== HSD3B 3 beta-hydroxysteroid dehydrogenase/Delta 5-->4-isomerase, Sus scrofa ==

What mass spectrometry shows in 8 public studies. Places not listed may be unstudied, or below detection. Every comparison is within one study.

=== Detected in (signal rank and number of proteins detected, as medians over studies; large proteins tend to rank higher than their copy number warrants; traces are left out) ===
liver  no. 250 of 1900 (1 study)
granulosa cells  no. 620 of 3100 (1 study)
liver  no. 490 of 1500 (1 study)
pancreatic ductal organoids  no. 1400 of 8300 (1 study)

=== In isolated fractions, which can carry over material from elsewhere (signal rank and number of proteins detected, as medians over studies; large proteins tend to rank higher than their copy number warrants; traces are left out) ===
adrenal cortex, extracellular matrix  no. 3 of 66 (1 study)
liver, microsomes  no. 130 of 1800 (1 study)
liver, microsomes  no. 140 of 1600 (1 study)

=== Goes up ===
female vs male — liver microsomes of adult Göttingen minipigs — 4.4-fold (n=4)